# Serine/threonine-protein kinase Chk2 (Chek2), Mus musculus

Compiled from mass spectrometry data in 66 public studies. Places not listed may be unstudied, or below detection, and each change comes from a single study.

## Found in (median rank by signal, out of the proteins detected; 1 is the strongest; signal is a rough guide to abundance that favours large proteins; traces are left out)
• blood progenitor cells: no. 2300 of 8300 (1 study)
• N9 microglia: no. 2700 of 6300 (1 study)
• ML-1 cells: no. 2800 of 7000 (1 study)
• B cells: no. 3000 of 7500 (1 study)
• jejunum: no. 3100 of 7600 (2 studies, 1400 to 4800)
• embryonic stem cells: no. 2700 of 5700 (14 studies, middle half 2400 to 2900)
• pluripotent stem cells: no. 3100 of 7000 (1 study)
• mIMCD3 cells: no. 2700 of 5400 (1 study)
• B16-F10 cells: no. 3300 of 7400 (1 study)
• mast cells: no. 3200 of 6600 (1 study)
• fetal liver HSPCs: no. 2300 of 3300 (1 study)
• E0771 cells: no. 3100 of 6000 (1 study)
• somites: no. 3500 of 7500 (1 study)
• embryo: no. 3100 of 5700 (1 study)
• gastruloids: no. 3000 of 5000 (1 study)
• bone marrow-derived macrophages: no. 3500 of 7100 (2 studies, 2600 to 4400)
• IMG microglial cells: no. 3700 of 7700 (2 studies, 3100 to 4300)
• retinal progenitor cells: no. 3000 of 4700 (1 study)
• CGR8 cells: no. 3500 of 6000 (1 study)
• NSC-34 cells: no. 3700 of 6300 (1 study)
• MutuDC cells: no. 3700 of 6400 (1 study)
• spleen: no. 4300 of 8600 (3 studies, 4300 to 6000)
• posterior presomitic mesoderm: no. 4100 of 7400 (1 study)
• anterior presomitic mesoderm: no. 4200 of 7500 (1 study)
• BV-2 cells: no. 4200 of 7100 (2 studies, 3600 to 4800)
• spinal cord macrophages: no. 4600 of 8400 (1 study)
• kidney: no. 4200 of 6800 (1 study)
• hematopoietic progenitor cells: no. 4400 of 6600 (1 study)
• cortical astrocytes: no. 4400 of 6500 (1 study)
• spermatogonia: no. 4700 of 7300 (1 study)
• colon epithelial cells: no. 5000 of 7700 (1 study)
• CD8+ T cells: no. 4900 of 7300 (2 studies, 4600 to 5100)
• microglia: no. 5300 of 8500 (2 studies, 4300 to 6300)

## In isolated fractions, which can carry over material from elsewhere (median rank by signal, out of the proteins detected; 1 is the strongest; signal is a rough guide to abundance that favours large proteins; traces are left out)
• embryonic stem cells, chromatin: no. 1300 of 7900 (1 study)

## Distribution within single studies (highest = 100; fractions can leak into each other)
• fractions of neural stem cells: cytosol 100, whole 81, nucleus 27

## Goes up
• B cells purified from lymph nodes of adult C57BL/6 mice | anti-IgM (40 h) vs naive | 2.4× (n=3)
• B cells purified from lymph nodes of adult C57BL/6 mice | anti-IgM + anti-CD40 (40 h) vs naive | 2.4× (n=3)
• B cells purified from lymph nodes of adult C57BL/6 mice | anti-IgM + anti-CD40 + IL-4 (40 h) vs naive | 2× (n=3)
• B cells purified from lymph nodes of adult C57BL/6 mice | anti-IgM + IL-4 (40 h) vs naive | 1.9× (n=3)
• mouse embryonic fibroblasts and early iPSC colonies during reprogramming with Yamanaka factors | day 3 vs day 0 of reprogramming, wild-type | 3.4× (n=3)
• mouse embryonic fibroblasts and early iPSC colonies during reprogramming with Yamanaka factors | day 3 vs day 0 of reprogramming, CYLD-deficient | 2.7× (n=3)
• liver of male C57BL/6 mice | CCl4 vs olive oil control | 1.7× (n=3)

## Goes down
• primary B cells from mouse lymph nodes | MYCi361 vs untreated, both activated | 2.3× (n=3)
• cytoplasmic fraction of bone marrow cells from INR leukemic mice co-cultured with bone marrow endothelial cells | Compound 27 Elovl1 inhibitor (5 days) vs vehicle | 1.5× (n=3)
• C2C12 mouse myoblast cells | Zbed6 knockout vs wild type | 1.6×
• primary CD4+ T cells from mice transduced with an empty vector | CD3/CD28 activation for 24 h vs non-stimulated, empty vector | 2.1× (n=4)
• primary CD4+ T cells from mice transduced with an empty vector | CD3/CD28 activation for 48 h vs non-stimulated, empty vector | 2.2× (n=4)
• mouse embryonic fibroblasts and early iPSC colonies during reprogramming with Yamanaka factors | CYLD-deficient vs wild-type, day 3 of reprogramming | 1.6× (n=3)
• mouse embryonic stem cells (E14TG2a) differentiated towards epiblast-like cells | 24 h of epiblast-like cell induction vs untreated | 1.7× (n=4)
• mouse E14Tg2a embryonic stem cells | 2iL to serum/LIF for 1 day vs 2iL | 2.4× (n=3)
• mouse embryonic stem cell-derived gastruloids | 120 h vs 0 h | 1.7× (n=3)
• mouse Hepa1-6 hepatoma cells | 6-AN/Cys@ZIF-8 (24 h) vs untreated | 1.7× (n=4)
• primary hepatocytes isolated from mouse liver, cultured | Lrrc58 siRNA B vs scramble siRNA | 2.8× (n=5)
• immortalized adult-derived mouse microglial (IMG) cells | LPS (24 h) vs untreated, in wild type cells | 1.5× (n=3)
• immortalized adult-derived mouse microglial (IMG) cells | LPS (24 h) vs untreated, in Kdm5b knockout cells | 1.6× (n=3)
• mini-gut organoids grown from mouse Lgr5+ intestinal stem cells in Matrigel | differentiated enterocyte-like state (Wnt inhibition with IWP-2) vs crypt-like state (Wnt stimulation with CHIR99021) | 1.6× (n=3)
• mini-gut organoids grown in Matrigel from mouse Lgr5+ intestinal stem cells | differentiated (Wnt inhibition, IWP-2) vs crypt-like (Wnt stimulation, CHIR99021) | 1.8× (n=3)
• liver of male C57BL/6 mice | NPLC0393 vs no NPLC0393, both with CCl4 | 1.5× (n=3)
• macrophages differentiated in culture from mouse Hoxb8 progenitors with M-CSF | LPS (100 ng/ml, 24 h) vs untrained | 1.7× (n=4)
• macrophages differentiated in culture from mouse Hoxb8 progenitors with M-CSF | poly(I:C) (10 µg/ml, 24 h) vs untrained | 1.9× (n=4)
• cultured primary mouse mast cells | IL-4 and IL-33 vs untreated | 1.8× (n=4)
• cultured primary mouse mast cells | IgE, IL-4 and IL-33 vs untreated | 2.2× (n=4)
• MutuDC dendritic cell line from mouse | CpG vs mock | 1.6× (n=3)
• oocytes isolated from mouse ovaries | postnatal day 5 vs day 2 | 2.2× (n=6)
• sorted male germ cells from mouse testis | zygotene vs leptotene spermatocytes | 2.7× (n=3)
• spleen of C57BL/6J mice | 4 weeks vs 1 week of age | 2.6× (n=10)
• spleen of C57BL/6J mice | 8 weeks vs 4 weeks of age | 1.8× (n=10)

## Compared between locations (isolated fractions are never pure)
• Mus musculus | Lgr5-high cells vs Lgr5-low cells | 1.6× higher (n=12)
• mouse neural stem cells | nucleus vs whole cell input | 2.8× lower (n=4)
• mouse neural stem cells | nucleus vs cytosol | 3.5× lower (n=4)

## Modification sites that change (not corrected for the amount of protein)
• S264 phosphorylation (UID18439): mouse IB10 embryonic stem cells | 0.1 Gy X-rays vs unirradiated, 0.5 h after irradiation | 2× higher (n=6)
• S264 phosphorylation (UID18439): mouse IB10 embryonic stem cells | 1 Gy X-rays vs unirradiated, 0.5 h after irradiation | 14× higher (n=6)
• S264 phosphorylation (UID18439): Xrcc5 (Ku80) knockout mouse IB10 embryonic stem cells | 1 Gy X-rays vs unirradiated, 0.5 h after irradiation, in Xrcc5 (Ku80) knockout cells | 5.9× higher (n=4)
• S264 phosphorylation (Q9Z265): BRCA1-deficient KB1P mammary tumours of mice | 15 Gy irradiation vs no irradiation, PARPi-naive tumours | 4.1× higher (n=12)
• S265 phosphorylation (Q9Z265): ULK1/ULK2 double knockout mouse embryonic fibroblasts | HBSS starvation (1 h) vs fed DMEM, in ULK1-re-expressing cells | 1.5× higher (n=5)
• S265 phosphorylation (UID18440): mouse IB10 embryonic stem cells | 0.1 Gy X-rays vs unirradiated, 0.5 h after irradiation | 2× higher (n=6)
• S265 phosphorylation (UID18440): mouse IB10 embryonic stem cells | 1 Gy X-rays vs unirradiated, 0.5 h after irradiation | 14× higher (n=6)
• S265 phosphorylation (UID18440): Lig4 knockout mouse IB10 embryonic stem cells | 1 Gy X-rays vs unirradiated, 0.5 h after irradiation, in Lig4 knockout cells | 6.1× higher (n=4)
• S265 phosphorylation (UID18440): Xrcc5 (Ku80) knockout mouse IB10 embryonic stem cells | 1 Gy X-rays vs unirradiated, 0.5 h after irradiation, in Xrcc5 (Ku80) knockout cells | 6.6× higher (n=4)
• S265 phosphorylation (UID18440): Xrcc5 (Ku80) knockout mouse IB10 embryonic stem cells | 1 Gy X-rays vs unirradiated, 4 h after irradiation, in Xrcc5 (Ku80) knockout cells | 5.8× higher (n=4)
• S383 phosphorylation (Q9Z265): mouse embryonic stem cells grown in SILAC medium | etoposide (0.5 µM, 4 h) vs untreated | 30× higher (n=2)
• S540 phosphorylation (Q9Z265): mouse embryonic stem cells grown in SILAC medium | etoposide (0.5 µM, 4 h) vs untreated | 10× higher (n=2)
• T391 phosphorylation (Q9Z265): mouse embryonic stem cells grown in SILAC medium | etoposide (0.5 µM, 4 h) vs untreated | 11× higher (n=2)